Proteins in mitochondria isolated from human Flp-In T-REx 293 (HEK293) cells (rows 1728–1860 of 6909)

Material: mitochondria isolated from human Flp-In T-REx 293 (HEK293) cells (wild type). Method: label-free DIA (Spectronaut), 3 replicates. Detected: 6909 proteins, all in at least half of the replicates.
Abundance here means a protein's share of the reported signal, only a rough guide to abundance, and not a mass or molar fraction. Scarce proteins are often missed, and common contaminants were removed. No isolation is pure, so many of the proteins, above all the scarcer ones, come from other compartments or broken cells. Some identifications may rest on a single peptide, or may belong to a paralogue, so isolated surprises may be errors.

DHODH (Dihydroorotate dehydrogenase (quinone), mitochondrial); 100 ppm
UBL5 (Ubiquitin-like protein 5); 100 ppm
EIF3I (Eukaryotic translation initiation factor 3 subunit I); 100 ppm
ASNS (Asparagine synthetase [glutamine-hydrolyzing]); 100 ppm
PFDN2 (Prefoldin subunit 2); 100 ppm
ITGA2 (Integrin alpha-2); 100 ppm
TMEM126B (Complex I assembly factor TMEM126B, mitochondrial); 100 ppm
RAB23 (Ras-related protein Rab-23); 100 ppm
SLC35E1 (Solute carrier family 35 member E1); 100 ppm
EPN2 (Epsin-2); 100 ppm
RBM14 (RNA-binding protein 14); 100 ppm
SMC1A (Structural maintenance of chromosomes protein 1A); 100 ppm
PRPF19 (Pre-mRNA-processing factor 19); 100 ppm
MTX3 (Metaxin-3); 100 ppm
SDF2 (Stromal cell-derived factor 2); 100 ppm
MAN1A1 (Mannosyl-oligosaccharide 1,2-alpha-mannosidase IA); 100 ppm
YRDC (Threonylcarbamoyl-AMP synthase); 100 ppm
NUP58 (Nucleoporin p58/p45); 100 ppm
AKR7A2 (Aflatoxin B1 aldehyde reductase member 2); 100 ppm
EARS2 (Nondiscriminating glutamyl-tRNA synthetase EARS2, mitochondrial); 100 ppm
GPX8 (Probable glutathione peroxidase 8); 100 ppm
DNM2 (Dynamin-2); 100 ppm
STEAP3 (Metalloreductase STEAP3); 100 ppm
MGAT2 (Alpha-1,6-mannosyl-glycoprotein 2-beta-N-acetylglucosaminyltransferase); 100 ppm
EEA1 (Early endosome antigen 1); 100 ppm
MYADM (Myeloid-associated differentiation marker); 100 ppm
FKBP4 (Peptidyl-prolyl cis-trans isomerase FKBP4); 100 ppm
PPT2 (Lysosomal thioesterase PPT2); 100 ppm
ACAA1 (3-ketoacyl-CoA thiolase, peroxisomal); 100 ppm
NUP43 (Nucleoporin Nup43); 100 ppm
GRHPR (Glyoxylate reductase/hydroxypyruvate reductase); 100 ppm
MFSD1 (Lysosomal dipeptide transporter MFSD1); 100 ppm
STARD3NL (STARD3 N-terminal-like protein); 100 ppm
PTPRF (Receptor-type tyrosine-protein phosphatase F); 100 ppm
UBAC2 (Ubiquitin-associated domain-containing protein 2); 100 ppm
THEM4 (Acyl-coenzyme A thioesterase THEM4); 100 ppm
PLOD2 (Procollagen-lysine,2-oxoglutarate 5-dioxygenase 2); 100 ppm
ADAM10 (Disintegrin and metalloproteinase domain-containing protein 10); 99 ppm
TBCB (Tubulin-folding cofactor B); 99 ppm
NAPG (Gamma-soluble NSF attachment protein); 99 ppm
COL4A1 (Collagen alpha-1(IV) chain); 99 ppm
YIF1B (Protein YIF1B); 99 ppm
MYO6 (Unconventional myosin-VI); 99 ppm
NCS1 (Neuronal calcium sensor 1); 99 ppm
ELOC (Elongin-C); 99 ppm
CMC4 (Cx9C motif-containing protein 4); 99 ppm
AGPAT1 (1-acyl-sn-glycerol-3-phosphate acyltransferase alpha); 99 ppm
PARL (Presenilin-associated rhomboid-like protein, mitochondrial); 99 ppm
PCM1 (Pericentriolar material 1 protein); 98 ppm
FBL (rRNA 2'-O-methyltransferase fibrillarin); 98 ppm
CRKL (Crk-like protein); 98 ppm
TRIO (Triple functional domain protein); 98 ppm
PIN1 (Peptidyl-prolyl cis-trans isomerase NIMA-interacting 1); 98 ppm
FARSB (Phenylalanine--tRNA ligase beta subunit); 98 ppm
GPX1 (Glutathione peroxidase 1); 98 ppm
COL14A1 (Collagen alpha-1(XIV) chain); 98 ppm
NAT14 (Probable N-acetyltransferase 14); 98 ppm
CRELD2 (Protein disulfide isomerase CRELD2); 98 ppm
MFSD8 (Major facilitator superfamily domain-containing protein 8); 98 ppm
TFB2M (Dimethyladenosine transferase 2, mitochondrial); 97 ppm
HARS2 (Histidine--tRNA ligase, mitochondrial); 97 ppm
RTN3 (Reticulon-3); 97 ppm
PDCD10 (Programmed cell death protein 10); 97 ppm
MAN2B1 (Lysosomal alpha-mannosidase); 97 ppm
DDAH1 (N(G),N(G)-dimethylarginine dimethylaminohydrolase 1); 97 ppm
PDCD6 (Programmed cell death protein 6); 97 ppm
ALG1 (Chitobiosyldiphosphodolichol beta-mannosyltransferase); 97 ppm
GTPBP3 (5-taurinomethyluridine-[tRNA] synthase subunit GTPB3, mitochondrial); 97 ppm
EIF4A3 (Eukaryotic initiation factor 4A-III); 97 ppm
VPS4A (Vacuolar protein sorting-associated protein 4A); 96 ppm
GNAO1 (Guanine nucleotide-binding protein G(o) subunit alpha); 96 ppm
TBC1D10B (TBC1 domain family member 10B); 96 ppm
ITGA6 (Integrin alpha-6); 96 ppm
PI4K2A (Phosphatidylinositol 4-kinase type 2-alpha); 96 ppm
MPP2 (MAGUK p55 subfamily member 2); 96 ppm
COQ3 (Ubiquinone biosynthesis O-methyltransferase, mitochondrial); 96 ppm
CSDE1 (Cold shock domain-containing protein E1); 96 ppm
EIF3M (Eukaryotic translation initiation factor 3 subunit M); 96 ppm
HSCB (Iron-sulfur cluster co-chaperone protein HscB); 96 ppm
UBE2E3 (Ubiquitin-conjugating enzyme E2 E3); 96 ppm
GPAA1 (GPI-anchor transamidase component GPAA1); 96 ppm
TMEM259 (Membralin); 96 ppm
TMEM214 (Transmembrane protein 214); 96 ppm
NDUFAF5 (Arginine-hydroxylase NDUFAF5, mitochondrial); 95 ppm
SGSH (N-sulphoglucosamine sulphohydrolase); 95 ppm
AGPAT3 (1-acyl-sn-glycerol-3-phosphate acyltransferase gamma); 95 ppm
SEC13 (Protein SEC13 homolog); 95 ppm
ANXA7 (Annexin A7); 95 ppm
ADAM9 (Disintegrin and metalloproteinase domain-containing protein 9); 95 ppm
CHPT1 (Cholinephosphotransferase 1); 95 ppm
SAR1A (Small COPII coat GTPase SAR1A); 95 ppm
HTATIP2 (Protein HTATIP2); 95 ppm
COX14 (Cytochrome c oxidase assembly protein COX14); 95 ppm
ARL6IP4 (ADP-ribosylation factor-like protein 6-interacting protein 4); 95 ppm
PPP1R9B (Neurabin-2); 95 ppm
API5 (Apoptosis inhibitor 5); 95 ppm
MPRIP (Myosin phosphatase Rho-interacting protein); 95 ppm
DNAJA2 (DnaJ homolog subfamily A member 2); 94 ppm
SLC33A1 (Acetyl-coenzyme A transporter 1); 94 ppm
SLC19A1 (Reduced folate transporter); 94 ppm
BCL2L2 (Bcl-2-like protein 2); 94 ppm
DMAC1 (Distal membrane-arm assembly complex protein 1); 94 ppm
ATXN2L (Ataxin-2-like protein); 94 ppm
CHCHD6 (MICOS complex subunit MIC25); 94 ppm
CDC7 (Cell division cycle 7-related protein kinase); 94 ppm
RGPD5 (RANBP2-like and GRIP domain-containing protein 5/6); 94 ppm
TOMM34 (Mitochondrial import receptor subunit TOM34); 94 ppm
HNRNPUL1 (Heterogeneous nuclear ribonucleoprotein U-like protein 1); 94 ppm
ZFAND6 (AN1-type zinc finger protein 6); 93 ppm
SEPTIN11 (Septin-11); 93 ppm
DTNA (Dystrobrevin alpha); 93 ppm
EPN1 (Epsin-1); 93 ppm
FUCA2 (Plasma alpha-L-fucosidase); 93 ppm
COX16 (Cytochrome c oxidase assembly protein COX16 homolog, mitochondrial); 93 ppm
TFG (Protein TFG); 93 ppm
EXD2 (Exonuclease 3'-5' domain-containing protein 2); 93 ppm
TPBG (Trophoblast glycoprotein); 93 ppm
HACL1 (2-hydroxyacyl-CoA lyase 1); 93 ppm
CCDC127 (Coiled-coil domain-containing protein 127); 93 ppm
PCCA (Propionyl-CoA carboxylase alpha chain, mitochondrial); 93 ppm
SAFB2 (Scaffold attachment factor B2); 93 ppm
MPP1 (55 kDa erythrocyte membrane protein); 93 ppm
SLC27A4 (Long-chain fatty acid transport protein 4); 93 ppm
CLIC1 (Chloride intracellular channel protein 1); 93 ppm
PCYOX1 (Prenylcysteine oxidase 1); 93 ppm
SOAT1 (Sterol O-acyltransferase 1); 93 ppm
KCT2 (Keratinocyte-associated transmembrane protein 2); 93 ppm
RAB5IF (GEL complex subunit OPTI); 93 ppm
SF3B3 (Splicing factor 3B subunit 3); 92 ppm
RPS24 (Small ribosomal subunit protein eS24); 92 ppm
VPS45 (Vacuolar protein sorting-associated protein 45); 92 ppm
APP (Amyloid-beta precursor protein); 92 ppm
ENY2 (Transcription and mRNA export factor ENY2); 92 ppm